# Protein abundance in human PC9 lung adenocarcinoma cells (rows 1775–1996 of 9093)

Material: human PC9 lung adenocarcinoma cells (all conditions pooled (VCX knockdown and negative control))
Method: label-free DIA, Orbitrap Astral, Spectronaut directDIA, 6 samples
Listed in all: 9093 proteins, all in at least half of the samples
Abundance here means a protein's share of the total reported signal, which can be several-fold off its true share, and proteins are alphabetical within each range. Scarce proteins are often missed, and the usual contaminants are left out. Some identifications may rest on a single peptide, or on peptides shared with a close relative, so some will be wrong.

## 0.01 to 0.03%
10863977 (U6 snRNA-associated Sm-like protein LSm2); 10937869 (survival motor neuron protein isoform d); 110349738 (serine/threonine-protein kinase 24 isoform b); 112382377 (ubiquitin-conjugating enzyme E2 S); 112789532 (poliovirus receptor-related protein 2 isoform delta precursor); 114842410 (zinc finger CCCH domain-containing protein 11A); 115430233 (E3 ubiquitin-protein ligase UHRF1 isoform 2); 115527080 (metastasis-associated protein MTA1 isoform MTA1); 11641289 (dimethyladenosine transferase 2, mitochondrial); 117676403 (KRR1 small subunit processome component homolog); 118344456 (U3 small nucleolar RNA-associated protein 18 homolog); 11993943 (tax1-binding protein 3 isoform 1); 120433590 (acyl-CoA-binding protein isoform 3); 12056473 (sialic acid synthase); 121114298 (cullin-4B isoform 1); 122056628 (major prion protein preproprotein); 12597661 (39S ribosomal protein L44, mitochondrial).
125988409 (protein Red); 12962937 (aladin isoform 1); 13128992 (uncharacterized protein C19orf43); 13376617 (prostaglandin E synthase 2 isoform 1); 13376840 (WD repeat-containing protein 61); 13540582 (Williams-Beuren syndrome chromosomal region 16 protein); 13654270 (ribosomal biogenesis protein LAS1L isoform 1); 13787217 (protocadherin Fat 2 precursor); 14150124 (protein LLP homolog); 14211889 (protein dpy-30 homolog); 145977196 (UPF0723 protein C11orf83 precursor); 153946409 (calretinin isoform 1); 154448890 (THO complex subunit 1); 155030185 (protein asunder homolog); 156119605 (general transcription factor 3C polypeptide 4); 157151755 (ribonuclease P protein subunit p30 isoform a); 157388900 (inositol monophosphatase 3).
157502212 (N-acetylgalactosaminyltransferase 7); 16332370 (cyclin-dependent kinase 11B isoform 8); 16596694 (39S ribosomal protein L53, mitochondrial); 166235169 (pre-mRNA-splicing factor 38B); 166795301 (prenylcysteine oxidase 1 precursor); 167614504 (laminin subunit beta-1 precursor); 171460948 (TSC22 domain family protein 1 isoform 1); 178056552 (condensin complex subunit 1); 18087855 (dynein light chain 2, cytoplasmic); 189027129 (2',5'-phosphodiesterase 12); 189083778 (gelsolin isoform b); 189491744 (vacuolar protein sorting-associated protein 53 homolog isoform 1); 193211616 (protein NipSnap homolog 1 isoform 1); 194097392 (Golgin subfamily A member 2); 194097401 (V-type proton ATPase 116 kDa subunit a isoform 1 isoform a); 194294548 (hsp70-binding protein 1); 194578909 (eukaryotic translation initiation factor 4E isoform 2).
195972871 (1-phosphatidylinositol 4,5-bisphosphate phosphodiesterase eta-1 isoform a); 195972890 (SUN domain-containing protein 1 isoform a); 197116386 (5'-nucleotidase domain-containing protein 2 isoform 1); 19745184 (cyclic AMP-responsive element-binding protein 1 isoform B); 19913408 (DNA topoisomerase 2-beta); 19913428 (V-type proton ATPase subunit B, brain isoform); 199559805 (phostensin); 20270303 (mitochondrial Rho GTPase 2); 205830453 (catechol O-methyltransferase isoform MB-COMT); 209862889 (transmembrane and ubiquitin-like domain-containing protein 1); 21071001 (E3 ubiquitin-protein ligase AMFR); 21264341 (spermine synthase isoform 1); 21264355 (SWI/SNF-related matrix-associated actin-dependent regulator of chromatin subfamily E member 1); 21265080 (39S ribosomal protein L18, mitochondrial); 21327685 (ATP-dependent zinc metalloprotease YME1L1 isoform 1); 21359873 (serine/threonine-protein kinase PLK1); 21359951 (RNA-binding protein 42).
21359965 (cleft lip and palate transmembrane protein 1-like protein); 21361517 (UBX domain-containing protein 1); 21361559 (visinin-like protein 1); 213972636 (tumor suppressor p53-binding protein 1 isoform 1); 21541824 (transducin-like enhancer protein 1); 215490049 (mortality factor 4-like protein 2); 215490089 (histone deacetylase complex subunit SAP18); 217330644 (ribosome biogenesis protein WDR12); 222080086 (zinc transporter 7); 22208979 (high mobility group protein HMG-I/HMG-Y isoform b); 223029410 (talin-1); 224589071 (ribosome biogenesis protein BMS1 homolog); 22547138 (39S ribosomal protein L4, mitochondrial isoform a); 229577398 (basic leucine zipper and W2 domain-containing protein 2); 229892270 (DDB1- and CUL4-associated factor 13); 24307899 (GTPase Era, mitochondrial); 24307965 (UBX domain-containing protein 4).
25014109 (selenoprotein H); 255958282 (perilipin-3 isoform 1); 255982614 (putative pre-mRNA-splicing factor ATP-dependent RNA helicase DHX16 isoform 1); 256223453 (probable ATP-dependent RNA helicase DDX20); 26051229 (39S ribosomal protein L28, mitochondrial); 26638657 (39S ribosomal protein L20, mitochondrial); 26667199 (calcium/calmodulin-dependent protein kinase type II subunit gamma isoform 3); 27597059 (dnaJ homolog subfamily C member 9); 27886570 (39S ribosomal protein L39, mitochondrial isoform b); 28178832 (isocitrate dehydrogenase); 282165814 (transmembrane emp24 domain-containing protein 5 isoform 1 precursor); 28302131 (hemoglobin subunit gamma-1); 284005457 (multiple coagulation factor deficiency protein 2 isoform A precursor); 28460688 (alpha-taxilin); 284807150 (glucosylceramidase isoform 2); 291084505 (NF-kappa-B-repressing factor isoform 1); 291463275 (NACHT, LRR and PYD domains-containing protein 2 isoform 1).
296923797 (protein kinase C and casein kinase substrate in neurons protein 3); 29837655 (polymerase delta-interacting protein 3 isoform 1); 299758464 (TBC1 domain family member 15 isoform 3); 300388180 (triple QxxK/R motif-containing protein); 306966132 (spectrin alpha chain, non-erythrocytic 1 isoform 3); 31044432 (LEM domain-containing protein 2 isoform 1); 31083236 (serine/threonine-protein phosphatase 2A 56 kDa regulatory subunit gamma isoform isoform b); 311082415 (apoptosis-inducing factor 2); 312922356 (torsin-1A-interacting protein 2 isoform b); 31415882 (exosome complex component RRP43); 31543164 (THO complex subunit 6 homolog isoform 1); 31652264 (RNA-binding protein 26); 32171175 (protein BUD31 homolog); 32307144 (procollagen-lysine,2-oxoglutarate 5-dioxygenase 1 precursor); 32307161 (cullin-1); 325120986 (RNA-binding protein 10 isoform 5); 32698730 (nuclear fragile X mental retardation-interacting protein 2).
332164786 (replication factor C subunit 5 isoform 4); 33356128 (N-alpha-acetyltransferase 16, NatA auxiliary subunit isoform 1); 333805605 (zinc finger protein 48 isoform 1); 33457336 (interferon regulatory factor 2-binding protein-like); 33598950 (podocalyxin isoform 2 precursor); 34101286 (zinc finger RNA-binding protein); 345441819 (kinesin-like protein KIF2A isoform 4); 34577063 (adenylosuccinate synthetase isozyme 2); 355390315 (protein scribble homolog isoform b); 374092020 (PDZ and LIM domain protein 5 isoform a); 380692342 (probable ATP-dependent RNA helicase DDX6); 384081594 (cathepsin L1 isoform 1 preproprotein); 394025672 (26S proteasome non-ATPase regulatory subunit 5 isoform 2); 39995084 (integrator complex subunit 3); 40018640 (parafibromin); 40254978 (pre-mRNA 3'-end-processing factor FIP1 isoform 1); 410173185 (bolA-like protein 2-like isoform 1).
41281453 (STE20-like serine/threonine-protein kinase); 422398896 (cytoplasmic dynein 1 intermediate chain 2 isoform 3); 426214088 (reticulocalbin-2 isoform b precursor); 42741682 (zinc finger Ran-binding domain-containing protein 2 isoform 2); 428977337 (protein AAR2 homolog); 440546404 (MORF4 family-associated protein 1 isoform a); 44680136 (D-beta-hydroxybutyrate dehydrogenase, mitochondrial precursor); 4501915 (disintegrin and metalloproteinase domain-containing protein 9 precursor); 4502891 (methylosome subunit pICln); 4502923 (calponin-3); 4503579 (band 4.1-like protein 2 isoform a); 4505029 (leukotriene A-4 hydrolase isoform 1); 4505055 (tyrosine-protein kinase Lyn isoform A); 4505143 (NADP-dependent malic enzyme); 4506489 (replication factor C subunit 3 isoform 1); 4507185 (sepiapterin reductase); 4507215 (signal recognition particle 54 kDa protein isoform 1).
4507513 (metalloproteinase inhibitor 3 precursor); 4507835 (uridine 5'-monophosphate synthase); 4557515 (DNA damage-binding protein 2); 457866833 (mitochondrial fission factor isoform a); 45827771 (enhancer of mRNA-decapping protein 4); 46276863 (parathymosin); 47271406 (7SK snRNA methylphosphate capping enzyme isoform A); 4758528 (hepatocyte growth factor-regulated tyrosine kinase substrate); 4758648 (kinesin-1 heavy chain); 4758784 (NADH dehydrogenase [ubiquinone] 1 subunit C2 isoform 1); 4758940 (6.8 kDa mitochondrial proteolipid isoform 1); 4758958 (cAMP-dependent protein kinase type II-alpha regulatory subunit); 4759000 (ras-related protein Rab-3D); 4759270 (translin isoform 1); 48255968 (UTP--glucose-1-phosphate uridylyltransferase isoform b); 4826643 (annexin A3); 4826854 (NADH dehydrogenase [ubiquinone] 1 beta subcomplex subunit 8, mitochondrial precursor).
4826878 (serine/threonine-protein kinase OSR1); 48762926 (periodic tryptophan protein 2 homolog); 4885377 (histone H1.3); 49574529 (U3 small nucleolar RNA-associated protein 6 homolog); 49574537 (glycine cleavage system H protein, mitochondrial precursor); 499589572 (neutral alpha-glucosidase AB isoform 4); 50053872 (60S ribosomal protein L7-like 1); 5031875 (lamin isoform C); 5031953 (dol-P-Man:Man(5)GlcNAc(2)-PP-Dol alpha-1,3-mannosyltransferase isoform a); 50345292 (hematological and neurological expressed 1 protein isoform 3); 503777067 (DNA polymerase epsilon subunit 3); 52352803 (zinc transporter 1); 5453980 (dnaJ homolog subfamily C member 3 precursor); 57242777 (C-Myc-binding protein); 5729937 (metaxin-2); 58761546 (lysine-specific histone demethylase 1A isoform b); 6005743 (ATP-dependent RNA helicase DDX19B isoform 1).
6005846 (twinfilin-2); 62988361 (absent in melanoma 1 protein); 63253298 (spermidine synthase); 66529294 (serum paraoxonase/arylesterase 2 isoform 1); 68989256 (ras and Rab interactor 1); 6912398 (general transcription factor 3C polypeptide 3 isoform 1); 6912586 (6-phosphogluconolactonase); 6912734 (transportin-3 isoform 1); 7019561 (thyrotropin-releasing hormone-degrading ectoenzyme); 7019569 (vacuolar protein sorting-associated protein 4A); 70608082 (cytosolic 5'-nucleotidase 3 isoform 1); 72534750 (YTH domain-containing protein 1 isoform 1); 74099697 (heterogeneous nuclear ribonucleoprotein H2); 7657508 (E3 ubiquitin-protein ligase RBX1); 7657562 (SH3 domain-binding protein 4); 7705819 (immediate early response 3-interacting protein 1 precursor); 7706751 (tubulin gamma-2 chain).
77812670 (exosome complex component RRP45 isoform 2); 8922328 (pre-mRNA-splicing factor RBM22); 8922720 (cell cycle control protein 50A isoform 1); 8922794 (U3 small nucleolar ribonucleoprotein protein IMP3); 91984773 (NAD(P)H-hydrate epimerase precursor); 93102371 (protein polybromo-1); 94400932 (syntaxin-5 isoform 1); 94538362 (flotillin-2).

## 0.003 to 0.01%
156416028 (aspartyl aminopeptidase); 191252797 (dephospho-CoA kinase domain-containing protein); 24308207 (leucine-rich repeat-containing protein 47); 41350216 (chitobiosyldiphosphodolichol beta-mannosyltransferase); 4501859 (short/branched chain specific acyl-CoA dehydrogenase, mitochondrial precursor); 47078238 (COP9 signalosome complex subunit 1 isoform 1); 5901998 (U6 snRNA-associated Sm-like protein LSm6); 7662340 (MORC family CW-type zinc finger protein 2); 88501738 (TRIO and F-actin-binding protein isoform 6); 9506689 (exosome complex component RRP41).